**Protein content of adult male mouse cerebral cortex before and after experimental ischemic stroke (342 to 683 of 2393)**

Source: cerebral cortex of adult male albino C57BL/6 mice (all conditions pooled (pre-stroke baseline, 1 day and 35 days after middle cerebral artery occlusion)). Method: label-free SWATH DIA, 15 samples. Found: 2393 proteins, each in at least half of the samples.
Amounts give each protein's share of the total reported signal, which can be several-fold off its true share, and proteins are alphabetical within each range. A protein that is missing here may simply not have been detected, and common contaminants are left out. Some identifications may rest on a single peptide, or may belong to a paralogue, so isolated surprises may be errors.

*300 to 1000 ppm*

| gene | protein |
| --- | --- |
| Aars1 | Alanine--tRNA ligase, cytoplasmic |
| Acadl | Long-chain specific acyl-CoA dehydrogenase, mitochondrial |
| Acsbg1 | Long-chain-fatty-acid--CoA ligase ACSBG1 |
| Acsl6 | Long-chain-fatty-acid--CoA ligase 6 |
| Actn2 | Alpha-actinin-2 |
| Actn4 | Alpha-actinin-4 |
| Agap2 | Arf-GAP with GTPase, ANK repeat and PH domain-containing protein 2 |
| Ahcy | Adenosylhomocysteinase |
| Ahcyl1 | S-adenosylhomocysteine hydrolase-like protein 1 |
| Ahsa1 | Activator of 90 kDa heat shock protein ATPase homolog 1 |
| Aifm1 | Apoptosis-inducing factor 1, mitochondrial |
| Akap5 | A-kinase anchor protein 5 |
| Akr1a1 | Aldo-keto reductase family 1 member A1 |
| Akr1b1 | Aldo-keto reductase family 1 member B1 |
| Alb | Albumin |
| Alcam | CD166 antigen |
| Anxa5 | Annexin A5 |
| Anxa6 | Annexin A6 |
| Anxa7 | Annexin A7 |
| Ap1m1 | AP-1 complex subunit mu-1 |
| Ap3b2 | AP-3 complex subunit beta-2 |
| Ap3d1 | AP-3 complex subunit delta-1 |
| Apbb1 | Amyloid beta precursor protein binding family B member 1 |
| Apoe | Apolipoprotein E |
| Arhgap1 | Rho GTPase-activating protein 1 |
| Arl6ip5 | PRA1 family protein 3 |
| Arpc1a | Actin-related protein 2/3 complex subunit 1A |
| Arpc3 | Actin-related protein 2/3 complex subunit 3 |
| Arpc5l | Actin-related protein 2/3 complex subunit 5-like protein |
| Atp6ap1 | V-type proton ATPase subunit S1 |
| Atp8a1 | Phospholipid-transporting ATPase IA |
| Basp1 | Brain acid soluble protein 1 |
| Bdh1 | D-beta-hydroxybutyrate dehydrogenase, mitochondrial |
| Cadm1 | Cell adhesion molecule 1 |
| Cadm3 | Cell adhesion molecule 3 |
| Cadm4 | Cell adhesion molecule 4 |
| Calb1 | Calbindin |
| Calb2 | Calretinin |
| Canx | Calnexin |
| Cap2 | Adenylyl cyclase-associated protein 2 |
| Capza2 | F-actin-capping protein subunit alpha-2 |
| Cbr1 | Carbonyl reductase [NADPH] 1 |
| Cct4 | T-complex protein 1 subunit delta |
| Cct5 | T-complex protein 1 subunit epsilon |
| Cct6a | T-complex protein 1 subunit zeta |
| Cct7 | T-complex protein 1 subunit eta |
| Cdc42 | Cell division control protein 42 homolog |
| Cend1 | Cell cycle exit and neuronal differentiation protein 1 |
| Cfl2 | Cofilin-2 |
| Cisd1 | CDGSH iron-sulfur domain-containing protein 1 |
| Clta | Clathrin light chain A |
| Cltb | Clathrin light chain B |
| Cmpk1 | UMP-CMP kinase |
| Cndp2 | Cytosolic non-specific dipeptidase |
| Cnrip1 | CB1 cannabinoid receptor-interacting protein 1 |
| Cntnap1 | Contactin-associated protein 1 |
| Copa | Coatomer subunit alpha |
| Coro2b | Coronin-2B |
| Cotl1 | Coactosin-like protein |
| Cox5a | Cytochrome c oxidase subunit 5A, mitochondrial |
| Cpne6 | Copine-6 |
| Ctbp1 | C-terminal-binding protein 1 |
| Ctnna2 | Catenin alpha-2 |
| Ctnnb1 | Catenin beta-1 |
| Cttn | Src substrate cortactin |
| Cyfip2 | Cytoplasmic FMR1-interacting protein 2 |
| Dctn1 | Dynactin subunit 1 |
| Ddah1 | N(G),N(G)-dimethylarginine dimethylaminohydrolase 1 |
| Ddb1 | DNA damage-binding protein 1 |
| Ddx39b | Spliceosome RNA helicase Ddx39b |
| Diras2 | GTP-binding protein Di-Ras2 |
| Dlg1 | Disks large homolog 1 |
| Dlg3 | Disks large homolog 3 |
| Dnaja2 | DnaJ homolog subfamily A member 2 |
| Dnajc6 | Auxilin |
| Dnm3 | Dynamin-3 |
| Dpp10 | Inactive dipeptidyl peptidase 10 |
| Dpp6 | A-type potassium channel modulatory protein DPP6 |
| Dstn | Destrin |
| Dync1h1 | Cytoplasmic dynein 1 heavy chain 1 |
| Echs1 | Enoyl-CoA hydratase, mitochondrial |
| Eef1d | Elongation factor 1-delta |
| Eef1g | Elongation factor 1-gamma |
| Eif5a | Eukaryotic translation initiation factor 5A-1 |
| Epb41l1 | Band 4.1-like protein 1 |
| Epb41l2 | Band 4.1-like protein 2 |
| Etfa | Electron transfer flavoprotein subunit alpha, mitochondrial |
| Etfb | Electron transfer flavoprotein subunit beta |
| Fkbp1a | Peptidyl-prolyl cis-trans isomerase FKBP1A |
| Flot2 | Flotillin-2 |
| Gabra1 | Gamma-aminobutyric acid receptor subunit alpha-1 |
| Gad2 | Glutamate decarboxylase 2 |
| Gatd3 | Glutamine amidotransferase-like class 1 domain-containing protein 3, mitochondrial |
| Glo1 | Lactoylglutathione lyase |
| Glod4 | Glyoxalase domain-containing protein 4 |
| Gnai2 | Guanine nucleotide-binding protein G(i) subunit alpha-2 |
| Gnai3 | Guanine nucleotide-binding protein G(i) subunit alpha-3 |
| Gnaq | Guanine nucleotide-binding protein G(q) subunit alpha |
| Gnas | Guanine nucleotide-binding protein G(s) subunit alpha isoforms XLas |
| Gnb2 | Guanine nucleotide-binding protein G(I)/G(S)/G(T) subunit beta-2 |
| Gnb4 | Guanine nucleotide-binding protein subunit beta-4 |
| Gng2 | Guanine nucleotide-binding protein G(I)/G(S)/G(O) subunit gamma-2 |
| Gpm6b | Neuronal membrane glycoprotein M6-b |
| Gprin1 | G protein-regulated inducer of neurite outgrowth 1 |
| Grcc10 | Protein C10 |
| Grhpr | Glyoxylate reductase/hydroxypyruvate reductase |
| Gria3 | Glutamate receptor 3 |
| Grin1 | Glutamate receptor ionotropic, NMDA 1 |
| H2bc4 | Histone H2B type 1-C/E/G |
| Hadha | Trifunctional enzyme subunit alpha, mitochondrial |
| Hbb-b1 | Hemoglobin subunit beta-1 |
| Hnrnpa1 | Heterogeneous nuclear ribonucleoprotein A1 |
| Hnrnpc | Heterogeneous nuclear ribonucleoproteins C1/C2 |
| Hnrnpd | Heterogeneous nuclear ribonucleoprotein D0 |
| Hnrnpl | Heterogeneous nuclear ribonucleoprotein L |
| Hnrnpm | Heterogeneous nuclear ribonucleoprotein M |
| Homer1 | Homer protein homolog 1 |
| Hpcal4 | Hippocalcin-like protein 4 |
| Hprt1 | Hypoxanthine-guanine phosphoribosyltransferase |
| Hspa1a | Heat shock 70 kDa protein 1A |
| Hspa2 | Heat shock-related 70 kDa protein 2 |
| Hsph1 | Heat shock protein 105 kDa |
| Hyou1 | Hypoxia up-regulated protein 1 |
| Icam5 | Intercellular adhesion molecule 5 |
| Idh1 | Isocitrate dehydrogenase [NADP] cytoplasmic |
| Idh2 | Isocitrate dehydrogenase [NADP], mitochondrial |
| Itpka | Inositol-trisphosphate 3-kinase A |
| Kiaa0513 | Uncharacterized protein KIAA0513 |
| Kif5c | Kinesin heavy chain isoform 5C |
| Kpnb1 | Importin subunit beta-1 |
| Lancl2 | LanC-like protein 2 |
| Lasp1 | LIM and SH3 domain protein 1 |
| Letm1 | Mitochondrial proton/calcium exchanger protein |
| Lgi1 | Leucine-rich glioma-inactivated protein 1 |
| Lonp1 | Lon protease homolog, mitochondrial |
| Lta4h | Leukotriene A-4 hydrolase |
| Mal2 | Protein MAL2 |
| Map2k1 | Dual specificity mitogen-activated protein kinase kinase 1 |
| Mapre2 | Microtubule-associated protein RP/EB family member 2 |
| Mapre3 | Microtubule-associated protein RP/EB family member 3 |
| Matr3 | Matrin-3 |
| Me1 | NADP-dependent malic enzyme |
| Mgst3 | Glutathione S-transferase 3, mitochondrial |
| Mpp2 | MAGUK p55 subfamily member 2 |
| Myh10 | Myosin-10 |
| Myo5a | Unconventional myosin-Va |
| Ncam2 | Neural cell adhesion molecule 2 |
| Ncl | Nucleolin |
| Ndufs4 | NADH dehydrogenase [ubiquinone] iron-sulfur protein 4, mitochondrial |
| Ndufs7 | NADH dehydrogenase [ubiquinone] iron-sulfur protein 7, mitochondrial |
| Ndufs8 | NADH dehydrogenase [ubiquinone] iron-sulfur protein 8, mitochondrial |
| Necap1 | Adaptin ear-binding coat-associated protein 1 |
| Nefh | Neurofilament heavy polypeptide |
| Nherf1 | Na(+)/H(+) exchange regulatory cofactor NHE-RF1 |
| Nipsnap1 | Protein NipSnap homolog 1 |
| Nono | Non-POU domain-containing octamer-binding protein |
| Omg | Oligodendrocyte-myelin glycoprotein |
| P4hb | Protein disulfide-isomerase |
| Pabpc1 | Polyadenylate-binding protein 1 |
| Pafah1b1 | Platelet-activating factor acetylhydrolase IB subunit beta |
| Pafah1b2 | Platelet-activating factor acetylhydrolase IB subunit alpha2 |
| Pak1 | Serine/threonine-protein kinase PAK 1 |
| Palm | Paralemmin-1 |
| Pcbp2 | Poly(rC)-binding protein 2 |
| Pcca | Propionyl-CoA carboxylase alpha chain, mitochondrial |
| Pccb | Propionyl-CoA carboxylase beta chain, mitochondrial |
| Pcmt1 | Protein-L-isoaspartate(D-aspartate) O-methyltransferase |
| Pde1a | Dual specificity calcium/calmodulin-dependent 3',5'-cyclic nucleotide phosphodiesterase 1A |
| Pde2a | cGMP-dependent 3',5'-cyclic phosphodiesterase |
| Pdia6 | Protein disulfide-isomerase A6 |
| Pdxp | Chronophin |
| Pfkl | ATP-dependent 6-phosphofructokinase, liver type |
| Pgrmc1 | Membrane-associated progesterone receptor component 1 |
| Pip5k1c | Phosphatidylinositol 4-phosphate 5-kinase type-1 gamma |
| Pitpna | Phosphatidylinositol transfer protein alpha isoform |
| Pld3 | 5'-3' exonuclease PLD3 |
| Plpp3 | Phospholipid phosphatase 3 |
| Ppfia3 | Liprin-alpha-3 |
| Ppid | Peptidyl-prolyl cis-trans isomerase D |
| Ppp1r7 | Protein phosphatase 1 regulatory subunit 7 |
| Ppp3cb | Serine/threonine-protein phosphatase 2B catalytic subunit beta isoform |
| Ppp3r1 | Calcineurin subunit B type 1 |
| Prkacb | cAMP-dependent protein kinase catalytic subunit beta |
| Prpf8 | Pre-mRNA-processing-splicing factor 8 |
| Prrt2 | Proline-rich transmembrane protein 2 |
| Psma1 | Proteasome subunit alpha type-1 |
| Psma3 | Proteasome subunit alpha type-3 |
| Psma4 | Proteasome subunit alpha type-4 |
| Psma7 | Proteasome subunit alpha type-7 |
| Psmb1 | Proteasome subunit beta type-1 |
| Psmb4 | Proteasome subunit beta type-4 |
| Psmb5 | Proteasome subunit beta type-5 |
| Psmc3 | 26S proteasome regulatory subunit 6A |
| Psmd3 | 26S proteasome non-ATPase regulatory subunit 3 |
| Ptpa | Serine/threonine-protein phosphatase 2A activator |
| Ptprz1 | Receptor-type tyrosine-protein phosphatase zeta |
| Qdpr | Dihydropteridine reductase |
| Rab1a | Ras-related protein Rab-1A |
| Rab1b | Ras-related protein Rab-1B |
| Rab2a | Ras-related protein Rab-2A |
| Rab3c | Ras-related protein Rab-3C |
| Rac1 | Ras-related C3 botulinum toxin substrate 1 |
| Rack1 | Small ribosomal subunit protein RACK1 |
| Ran | GTP-binding nuclear protein Ran |
| Rasal1 | RasGAP-activating-like protein 1 |
| Rasgrf1 | Ras-specific guanine nucleotide-releasing factor 1 |
| Rbmxl1 | RNA binding motif protein, X-linked-like-1 |
| Rgs7 | Regulator of G-protein signaling 7 |
| Rph3a | Rabphilin-3A |
| Rpl13 | Large ribosomal subunit protein eL13 |
| Rpl13a | Large ribosomal subunit protein uL13 |
| Rpl18 | Large ribosomal subunit protein eL18 |
| Rpl4 | Large ribosomal subunit protein uL4 |
| Rpl6 | Large ribosomal subunit protein eL6 |
| Rplp0 | Large ribosomal subunit protein uL10 |
| Rpn1 | Dolichyl-diphosphooligosaccharide--protein glycosyltransferase subunit 1 |
| Rps18 | Small ribosomal subunit protein uS13 |
| Rps2 | Small ribosomal subunit protein uS5 |
| Rps4x | Small ribosomal subunit protein eS4 |
| Rps6 | Small ribosomal subunit protein eS6 |
| Rps7 | Small ribosomal subunit protein eS7 |
| Rps8 | Small ribosomal subunit protein eS8 |
| Rtn3 | Reticulon-3 |
| Rtn4 | Reticulon-4 |
| Samm50 | Sorting and assembly machinery component 50 homolog |
| Sars1 | Serine--tRNA ligase, cytoplasmic |
| Scrn1 | Secernin-1 |
| Septin8 | Septin-8 |
| Sfxn1 | Sideroflexin-1 |
| Sfxn5 | Sideroflexin-5 |
| Sgip1 | SH3-containing GRB2-like protein 3-interacting protein 1 |
| Sh3glb2 | Endophilin-B2 |
| Skp1 | S-phase kinase-associated protein 1 |
| Slc17a6 | Vesicular glutamate transporter 2 |
| Slc2a3 | Solute carrier family 2, facilitated glucose transporter member 3 |
| Slc32a1 | Vesicular inhibitory amino acid transporter |
| Slc4a4 | Electrogenic sodium bicarbonate cotransporter 1 |
| Slc6a1 | Sodium- and chloride-dependent GABA transporter 1 |
| Slc8a1 | Sodium/calcium exchanger 1 |
| Sncb | Beta-synuclein |
| Spr | Sepiapterin reductase |
| Srcin1 | SRC kinase signaling inhibitor 1 |
| St13 | Hsc70-interacting protein |
| Synpo | Synaptopodin |
| Tagln3 | Transgelin-3 |
| Taldo1 | Transaldolase |
| Tcp1 | T-complex protein 1 subunit alpha |
| Tom1l2 | TOM1-like protein 2 |
| Tubb2b | Tubulin beta-2B chain |
| Txnl1 | Thioredoxin-like protein 1 |
| Uqcrfs1 | Cytochrome b-c1 complex subunit Rieske, mitochondrial |
| Vat1 | Synaptic vesicle membrane protein VAT-1 homolog |
| Vps51 | Vacuolar protein sorting-associated protein 51 homolog |
| Wdr7 | WD repeat-containing protein 7 |

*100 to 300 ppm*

| gene | protein name |
| --- | --- |
| Abr | Active breakpoint cluster region-related protein |
| Acaa2 | 3-ketoacyl-CoA thiolase, mitochondrial |
| Acot13 | Acyl-coenzyme A thioesterase 13 |
| Ak5 | Adenylate kinase isoenzyme 5 |
| Aqp4 | Aquaporin-4 |
| Atp5me | ATP synthase F(0) complex subunit e, mitochondrial |
| Atp5mg | ATP synthase F(0) complex subunit g, mitochondrial |
| Bsg | Basigin |
| Clasp2 | CLIP-associating protein 2 |
| Coro1c | Coronin-1C |
| Csde1 | Cold shock domain-containing protein E1 |
| Ctsb | Cathepsin B |
| Ctsd | Cathepsin D |
| Dars1 | Aspartate--tRNA ligase, cytoplasmic |
| Dbnl | Drebrin-like protein |
| Ddost | Dolichyl-diphosphooligosaccharide--protein glycosyltransferase 48 kDa subunit |
| Ddt | D-dopachrome decarboxylase |
| Dlg2 | Disks large homolog 2 |
| Dmtn | Dematin |
| Dnajc5 | DnaJ homolog subfamily C member 5 |
| Eif4h | Eukaryotic translation initiation factor 4H |
| Elavl1 | ELAV-like protein 1 |
| Flot1 | Flotillin-1 |
| Gad1 | Glutamate decarboxylase 1 |
| Gria1 | Glutamate receptor 1 |
| Gsta4 | Glutathione S-transferase A4 |
| Gucy1b1 | Guanylate cyclase soluble subunit beta-1 |
| H1-4 | Histone H1.4 |
| Hba | Hemoglobin subunit alpha |
| Hepacam | Hepatic and glial cell adhesion molecule |
| Hnrnpul2 | Heterogeneous nuclear ribonucleoprotein U-like protein 2 |
| Hsd17b10 | 3-hydroxyacyl-CoA dehydrogenase type-2 |
| Hspe1 | 10 kDa heat shock protein, mitochondrial |
| Macf1 | Microtubule-actin cross-linking factor 1, isoforms 1/2/3/4 |
| Maoa | Amine oxidase [flavin-containing] A |
| Mgll | Monoglyceride lipase |
| Mpc2 | Mitochondrial pyruvate carrier 2 |
| Mtcl3 | Microtubule cross-linking factor 3 |
| Myef2 | Myelin expression factor 2 |
| Nars1 | Asparagine--tRNA ligase, cytoplasmic |
| Ndrg3 | Protein NDRG3 |
| Ndufa5 | NADH dehydrogenase [ubiquinone] 1 alpha subcomplex subunit 5 |
| Ndufb4 | NADH dehydrogenase [ubiquinone] 1 beta subcomplex subunit 4 |
| Ndufb8 | NADH dehydrogenase [ubiquinone] 1 beta subcomplex subunit 8, mitochondrial |
| Nipsnap2 | Protein NipSnap homolog 2 |
| Nsfl1c | NSFL1 cofactor p47 |
| Nt5dc3 | 5'-nucleotidase domain-containing protein 3 |
| Oat | Ornithine aminotransferase, mitochondrial |
| Ogt | UDP-N-acetylglucosamine--peptide N-acetylglucosaminyltransferase 110 kDa subunit |
| Pde1b | Dual specificity calcium/calmodulin-dependent 3',5'-cyclic nucleotide phosphodiesterase 1B |
| Pdhx | Pyruvate dehydrogenase protein X component, mitochondrial |
| Prkar2a | cAMP-dependent protein kinase type II-alpha regulatory subunit |
| Psd3 | PH and SEC7 domain-containing protein 3 |
| Psmb2 | Proteasome subunit beta type-2 |
| Psmb6 | Proteasome subunit beta type-6 |
| Psmd11 | 26S proteasome non-ATPase regulatory subunit 11 |
| Psmd12 | 26S proteasome non-ATPase regulatory subunit 12 |
| Purb | Transcriptional regulator protein Pur-beta |
| Pygm | Glycogen phosphorylase, muscle form |
| Rab5a | Ras-related protein Rab-5A |
| Rala | Ras-related protein Ral-A |
| Rhoa | Transforming protein RhoA |
| Rhob | Rho-related GTP-binding protein RhoB |
| Rock2 | Rho-associated protein kinase 2 |
| Rpl10a | Large ribosomal subunit protein uL1 |
| Rpl12 | Large ribosomal subunit protein uL11 |
| Rps13 | Small ribosomal subunit protein uS15 |
| Rps15a | Small ribosomal subunit protein uS8 |
| Rps16 | Small ribosomal subunit protein uS9 |
| Sec22b | Vesicle-trafficking protein SEC22b |
| Septin6 | Septin-6 |
| Sorbs2 | Sorbin and SH3 domain-containing protein 2 |
| Srsf3 | Serine/arginine-rich splicing factor 3 |
| Syncrip | Heterogeneous nuclear ribonucleoprotein Q |
| Syt7 | Synaptotagmin-7 |
| Tardbp | TAR DNA-binding protein 43 |
| Tmod2 | Tropomodulin-2 |
| Tmx2 | Thioredoxin-related transmembrane protein 2 |
| Tpm3 | Tropomyosin alpha-3 chain |
| Tpp2 | Tripeptidyl-peptidase 2 |
| Tst | Thiosulfate sulfurtransferase |
| Txn | Thioredoxin |
| Txnrd1 | Thioredoxin reductase 1, cytoplasmic |
| Usp14 | Ubiquitin carboxyl-terminal hydrolase 14 |
| Vapa | Vesicle-associated membrane protein-associated protein A |
| Vapb | Vesicle-associated membrane protein-associated protein B |
| Wasf1 | Actin-binding protein WASF1 |
| Xpo1 | Exportin-1 |